Title: HSD17B7 (3-keto-steroid reductase/17-beta-hydroxysteroid dehydrogenase 7), Homo sapiens (entries 1 to 215 of 431)

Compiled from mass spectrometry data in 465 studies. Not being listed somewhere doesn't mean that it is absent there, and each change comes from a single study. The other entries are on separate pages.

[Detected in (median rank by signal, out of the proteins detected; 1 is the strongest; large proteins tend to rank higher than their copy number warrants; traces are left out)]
OE33 cells [no. 830 of 3700 (1 study)]
BJ-5ta cells [no. 1100 of 6400 (1 study)]
OV231 cells [no. 1500 of 7200 (1 study)]
NCI-H660 cells [no. 1700 of 9500 (1 study)]
glioma stem cells [no. 1700 of 7000 (3 studies, 1400 to 4900)]
metastatic pancreatic ductal adenocarcinoma tumor [no. 1700 of 7000 (1 study)]
Mast97 cells [no. 1900 of 8700 (1 study)]
mature monocyte-derived dendritic cells (Homo sapiens with human herpesvirus 1) [no. 1300 of 3800 (1 study)]
COR-L24 cells [no. 2000 of 8500 (1 study)]
LP-1 cells [no. 2100 of 8100 (1 study)]
LS174T cells [no. 1800 of 6000 (1 study)]
adrenal gland [no. 1900 of 6300 (3 studies, 1800 to 2700)]
liver spheroids [no. 1400 of 3600 (2 studies, 910 to 2000)]
MAST109 cells [no. 2300 of 8700 (1 study)]
KCNR cells [no. 2300 of 8700 (1 study)]
JHOC-5 cells [no. 2100 of 6900 (2 studies, 1500 to 2600)]
telencephalic organoids [no. 1900 of 5900 (1 study)]
Huh7 cells (Homo sapiens with MERS coronavirus) [no. 2100 of 6900 (1 study)]
neural stem cells [no. 2300 of 8400 (2 studies, 2300 to 2400)]
glioblastoma stem cells [no. 1300 of 2500 (1 study)]
cardiac microtissue [no. 1500 of 3300 (1 study)]
OV81.2 cells [no. 2300 of 7200 (1 study)]
Calu-3 cells [no. 2300 of 7400 (2 studies, 2200 to 2400)]
HepG2 cells [no. 2300 of 7400 (14 studies, middle half 1700 to 2900)]
22Rv1 cells [no. 2100 of 6000 (5 studies, 1900 to 2600)]
PEO1 cells [no. 2200 of 6300 (1 study)]
CuFi-5 cells [no. 1700 of 3700 (1 study)]
prostate tumor orthograft (Homo sapiens with Mus musculus) [no. 1500 of 3000 (1 study)]
LX-2 cells [no. 2400 of 7300 (2 studies, 1500 to 3400)]
GSC456 glioblastoma stem cells [no. 2400 of 7000 (1 study)]
N/TERT-1 keratinocytes [no. 2400 of 6900 (1 study)]
GP2d cells [no. 2300 of 6200 (1 study)]
hepatocytes [no. 1700 of 3500 (7 studies, 1100 to 1900)]
KYSE-270 cells [no. 2600 of 8300 (1 study)]
CD8+ CAR-T cells [no. 2300 of 6400 (1 study)]
iPSC-derived neurons [no. 2400 of 6900 (5 studies, 2100 to 2500)]
granulosa cells [no. 2000 of 4600 (3 studies, 1400 to 2000)]
Huh7 cells (Homo sapiens with SARS coronavirus) [no. 2300 of 6500 (1 study)]
intestinal organoid monolayers (Homo sapiens with microbial community) [no. 2300 of 6300 (1 study)]
NB1 cells [no. 2700 of 8300 (2 studies, 1800 to 3600)]
H441 cells [no. 2700 of 7700 (2 studies, 2100 to 3200)]
retinal pigment epithelium [no. 2600 of 7100 (1 study)]
Calu-3 cells (Homo sapiens with Severe acute respiratory syndrome coronavirus 2) [no. 2600 of 7400 (4 studies, 1600 to 3100)]
A673 cells [no. 2400 of 6300 (1 study)]
OPM-2 cells [no. 2800 of 8100 (1 study)]
osteosarcoma cells [no. 2600 of 7100 (1 study)]
PSN1 cells [no. 2900 of 8900 (1 study)]
TT cells [no. 2800 of 8100 (1 study)]
induced pluripotent stem cells [no. 2800 of 7800 (13 studies, middle half 2600 to 3100)]
Ishikawa cells [no. 2600 of 6800 (1 study)]
HL-60 cells [no. 2100 of 4600 (2 studies, 1800 to 2500)]
liver [no. 2200 of 4800 (17 studies, middle half 1700 to 2500)]
pancreatic cancer cells [no. 2500 of 6300 (3 studies, 1500 to 3400)]
AMO-1 cells [no. 2300 of 5300 (1 study)]
SW1463 cells [no. 3000 of 8600 (1 study)]
trophectoderm-like cells [no. 3000 of 8600 (1 study)]
diffuse intrinsic pontine glioma cells [no. 2000 of 3800 (1 study)]
primary hepatocytes [no. 2400 of 5400 (2 studies, 2400 to 2500)]
breast tumor [no. 2200 of 4600 (1 study)]
patient-derived tumoroids [no. 2700 of 6600 (1 study)]
NBL-S cells [no. 2100 of 3900 (1 study)]
NUGC-4 cells [no. 1600 of 2300 (1 study)]
cervical squamous cell carcinoma cells [no. 2700 of 6300 (1 study)]
low-grade serous ovarian cancer cells [no. 1900 of 3400 (1 study)]
DLD-1 cells [no. 3200 of 8900 (3 studies, 3000 to 3500)]
iPS cells [no. 2900 of 7100 (2 studies, 2800 to 3000)]
hepatocyte spheroids [no. 2000 of 3400 (2 studies, 1800 to 2100)]
neural progenitor cells [no. 2900 of 7300 (3 studies, 1100 to 4400)]
pancreatic islets [no. 2800 of 6900 (1 study)]
THP-1 macrophages [no. 2500 of 5500 (3 studies, 2200 to 3900)]
colon organoids [no. 3000 of 7500 (1 study)]
intestinal epithelial cell monolayers [no. 2500 of 5500 (1 study)]
cerebral organoids [no. 3000 of 7700 (2 studies, 1800 to 4200)]
ChiPS4 cells [no. 2100 of 3900 (1 study)]
HEK293T cells (Homo sapiens with Severe acute respiratory syndrome coronavirus 2) [no. 2500 of 5200 (1 study)]
monocyte-derived mature dendritic cells (Homo sapiens with Human alphaherpesvirus 1) [no. 2100 of 3900 (1 study)]
LNCaP cells [no. 2700 of 6300 (5 studies, 1700 to 3600)]
bone marrow mesenchymal stem cells [no. 2900 of 7100 (1 study)]
Ramos cells [no. 2800 of 6600 (3 studies, 2000 to 2800)]
LS1034 cells [no. 3100 of 7900 (1 study)]
HAP1 cells [no. 2900 of 7100 (11 studies, middle half 2800 to 3500)]
prostate cancer cells [no. 3200 of 8400 (2 studies, 2000 to 4400)]
iPSC-derived cardiomyocyte differentiation culture [no. 2300 of 4400 (1 study)]
OVCAR-3 cells [no. 3300 of 8700 (2 studies, 1700 to 4800)]
iPSC-derived midbrain dopaminergic neurons [no. 2900 of 6800 (2 studies, 2000 to 3800)]
double-positive cells [no. 2700 of 5800 (1 study)]
SK-N-BE(2) cells [no. 2900 of 6600 (2 studies, 2100 to 3700)]
T47D cells [no. 2800 of 5900 (3 studies, 2600 to 3300)]
neurons [no. 2700 of 5800 (1 study)]
liver sinusoidal endothelial cells [no. 3000 of 6800 (1 study)]
enteroids [no. 2900 of 6300 (1 study)]
MCF10A cells [no. 3100 of 7300 (4 studies, 2000 to 3800)]
H460 cells [no. 2900 of 6500 (1 study)]
OMM2.3 cells [no. 2100 of 3300 (1 study)]
neuroepithelial stem cells [no. 2100 of 3200 (1 study)]
2-cell embryo [no. 2900 of 6100 (1 study)]
jejunal enteroids [no. 3000 of 6700 (1 study)]
Jurkat cells [no. 3100 of 7100 (10 studies, middle half 2300 to 4200)]
keratinocytes [no. 2300 of 3900 (2 studies)]
giant cell tumor of bone cells [no. 3100 of 7000 (1 study)]
medulloblastoma [no. 3400 of 8200 (1 study)]
organotypic epidermis [no. 3100 of 6700 (1 study)]
germinal vesicle oocytes [no. 2900 of 6000 (1 study)]
medulloblastoma tumor [no. 3400 of 8300 (1 study)]
HEK293T cells [no. 3200 of 7100 (17 studies, middle half 2800 to 3800)]
iPSC-derived astrocytes [no. 3100 of 6800 (4 studies, 2100 to 4100)]
pluripotent stem cells [no. 2800 of 5600 (1 study)]
QH cells [no. 2300 of 3500 (1 study)]
bile duct [no. 2600 of 4600 (1 study)]
iPSC-derived retinal pigment epithelium [no. 3400 of 7600 (1 study)]
MDA-MB-468 cells [no. 4100 of 11000 (1 study)]
CD4+ CAR-T cells [no. 2800 of 5100 (1 study)]
iPSC-derived midbrain progenitor cells [no. 3200 of 6700 (1 study)]
OKF6/TERT1 cells [no. 2500 of 4100 (1 study)]
iPSC-derived cortical neurons [no. 2900 of 5500 (2 studies, 2700 to 3200)]
induced neurons [no. 3400 of 7600 (3 studies, 2400 to 5100)]
A375R cells [no. 3000 of 5600 (1 study)]
BT-474 cells [no. 3500 of 7700 (2 studies, 3400 to 3600)]
Flp-In T-REx 293 cells [no. 3600 of 8300 (1 study)]
osteoblasts [no. 3400 of 7100 (1 study)]
MM.1S cells [no. 3100 of 6100 (4 studies, 2200 to 3800)]
Huh7 cells [no. 3500 of 7500 (8 studies, middle half 2700 to 3900)]
Hs 578T cells [no. 3100 of 5800 (1 study)]
A549 cells [no. 3500 of 7500 (11 studies, middle half 3300 to 4600)]
EGI-1 cells [no. 3100 of 5800 (1 study)]
CD4+ T cells [no. 3500 of 7700 (2 studies, 3300 to 3800)]
pancreatic duct-like organoids [no. 2900 of 5000 (2 studies, 2500 to 3300)]
MIA PaCa-2 cells [no. 3200 of 6100 (7 studies, 2300 to 4000)]
limbal epithelial stem cells [no. 2600 of 4100 (1 study)]
LM3 cells [no. 3000 of 5300 (1 study)]
bone marrow plasma cells [no. 2600 of 3900 (1 study)]
HCC1937 cells [no. 2600 of 4100 (1 study)]
SNU-423 cells [no. 3300 of 6600 (1 study)]
iPSC-derived cardiac cells [no. 3400 of 6800 (1 study)]
GAMG cells [no. 3400 of 7000 (2 studies, 2800 to 4100)]
LS180 cells [no. 4300 of 11000 (1 study)]
AC16 cells [no. 3300 of 6500 (2 studies, 3000 to 3700)]
H1299 cells [no. 3600 of 7500 (2 studies, 2900 to 4300)]
iPSC-derived dopaminergic neurons [no. 3900 of 8800 (1 study)]
PC-3 cells [no. 3500 of 7200 (6 studies, 1900 to 4500)]
T-ALL cells [no. 3600 of 7500 (1 study)]
Capan-2 cells [no. 2900 of 4900 (1 study)]
brain organoids (Homo sapiens with Oropouche virus) [no. 3000 of 5200 (1 study)]
cultured cancer cells [no. 3800 of 8300 (1 study)]
Hep3B2.1-7 cells [no. 3400 of 6600 (1 study)]
skin organoid epidermis [no. 3500 of 7100 (1 study)]
exocrine pancreas [no. 3400 of 6700 (1 study)]
A549 cells (Homo sapiens with Influenza A virus) [no. 3900 of 8600 (3 studies, 3600 to 5700)]
MDA-MB-231 cells [no. 3700 of 7700 (7 studies, 2500 to 6400)]
liver metastasis [no. 3600 of 7000 (1 study)]
SEM cells [no. 3800 of 8100 (1 study)]
Caco-2 cells (Homo sapiens with Severe acute respiratory syndrome coronavirus 2) [no. 3100 of 5200 (3 studies, 2900 to 3300)]
BT-549 cells [no. 3600 of 7000 (1 study)]
differentiated neural progenitor cells [no. 3300 of 5900 (1 study)]
MDA-MB-415 cells [no. 2700 of 4000 (1 study)]
hESC-derived organoids [no. 3600 of 7200 (1 study)]
AML cells [no. 3500 of 6600 (1 study)]
embryoid bodies [no. 3700 of 7200 (1 study)]
HepAD38 cells [no. 2900 of 4400 (1 study)]
Caco-2 cells [no. 2900 of 4500 (3 studies, 1200 to 3000)]
HPAF-II cells [no. 3000 of 4900 (1 study)]
cortical organoids [no. 3100 of 4900 (3 studies, 2800 to 3300)]
prostate cancer organoids [no. 3700 of 7100 (1 study)]
WaGa cells (Homo sapiens with Merkel cell polyomavirus) [no. 2900 of 4200 (1 study)]
fibroblasts [no. 3900 of 7600 (1 study)]
intracellular in epithelial cells (Pseudomonas aeruginosa with Homo sapiens) [no. 2900 of 4200 (1 study)]
brain [no. 3400 of 5500 (2 studies, 2700 to 4000)]
colorectal cancer organoids [no. 3600 of 6300 (2 studies, 3200 to 3900)]
colon cancer cells [no. 3500 of 6100 (1 study)]
KM12 cells [no. 3000 of 4300 (1 study)]
stem cell-derived islets [no. 3100 of 4700 (1 study)]
A431 cells [no. 4100 of 8000 (2 studies, 3200 to 5000)]
bladder cancer cell lines [no. 3200 of 4900 (1 study)]
Flp-In 293 cells [no. 4000 of 7700 (1 study)]
Huh7 cells (Homo sapiens with Severe acute respiratory syndrome coronavirus 2) [no. 4100 of 7600 (1 study)]
HEK293 cells [no. 4000 of 7200 (22 studies, middle half 3600 to 4700)]
peripheral blood mononuclear cells [no. 3500 of 5500 (2 studies, 3200 to 3800)]
perirhinal cortex [no. 3300 of 4900 (1 study)]
iPSC-derived microglia [no. 3800 of 6700 (2 studies, 3500 to 4100)]
OCI-Ly1 cells [no. 4200 of 7900 (1 study)]
A2780 cells [no. 3700 of 6300 (2 studies, 2200 to 5200)]
Panc-1 cells [no. 3800 of 6600 (3 studies, 3300 to 4900)]
DU145 cells [no. 3700 of 6000 (1 study)]
valve interstitial cells [no. 4100 of 7600 (1 study)]
NT2-D1 cells [no. 3300 of 4800 (1 study)]
placenta barrier model [no. 4000 of 7000 (1 study)]
T-REx-293 cells [no. 4500 of 8900 (1 study)]
Ewing sarcoma xenograft tumors (Homo sapiens with Mus musculus) [no. 3500 of 5600 (1 study)]
midbrain organoids [no. 3800 of 6300 (1 study)]
proximal tubular epithelial cells [no. 3800 of 6400 (1 study)]
SH-SY5Y cells [no. 4300 of 8000 (10 studies, middle half 3400 to 5200)]
SU.86.86 cells [no. 4300 of 7900 (1 study)]
NIH:OVCAR-3 cells [no. 3400 of 4900 (1 study)]
IGROV1 cells [no. 3500 of 5200 (1 study)]
stem cell-derived cerebral organoids [no. 3600 of 5600 (1 study)]
HaCaT cells [no. 4500 of 8400 (3 studies, 4000 to 5700)]
iPSC-derived endothelial cells [no. 4000 of 6700 (1 study)]
JJN-3 cells [no. 4500 of 8400 (1 study)]
SW620 cells [no. 4000 of 6800 (3 studies, 3900 to 4400)]
skin tumor [no. 3900 of 6500 (1 study)]
HCT116 cells [no. 4000 of 6700 (7 studies, 3400 to 7500)]
HCT-15 cells [no. 3600 of 5400 (1 study)]
cholangiocytes [no. 4200 of 7500 (1 study)]
A-498 cells [no. 4200 of 7400 (1 study)]
HT-1080 cells [no. 4000 of 6600 (2 studies, 2600 to 5500)]
MCF7 and T47D cells [no. 4300 of 7400 (1 study)]
OECM-1 cells [no. 4000 of 6700 (1 study)]
anterior lens capsule [no. 3700 of 5500 (1 study)]
MOLM-13 cells [no. 3800 of 5800 (3 studies, 1800 to 3900)]
HT-29 cells [no. 4600 of 8300 (4 studies, 2400 to 5000)]
VCaP cells [no. 4200 of 7100 (1 study)]
umbilical vein endothelial cells [no. 4100 of 6500 (1 study)]
glioblastoma cells [no. 4300 of 7200 (3 studies, 2000 to 4400)]
A375 cells [no. 4000 of 6400 (8 studies, middle half 3700 to 4600)]
iPSC-derived neural cells [no. 4600 of 8300 (1 study)]